## TB927.1.1730 (Treble clef zinc finger domain-containing protein) in Trypanosoma brucei

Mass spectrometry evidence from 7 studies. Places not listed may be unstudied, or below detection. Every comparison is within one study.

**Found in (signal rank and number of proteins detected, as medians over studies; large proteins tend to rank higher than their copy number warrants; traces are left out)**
- cultured cells | #1600 of 3700 (3 studies, 1400 to 1700)
- bloodstream form | #2000 of 3900 (1 study)
- bloodstream-form parasites (Trypanosoma brucei brucei with Mus musculus) | #3300 of 5300 (1 study)

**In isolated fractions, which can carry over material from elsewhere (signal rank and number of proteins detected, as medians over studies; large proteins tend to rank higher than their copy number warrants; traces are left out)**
- cultured cells, mitochondria-enriched fraction | #720 of 3000 (2 studies, 630 to 810)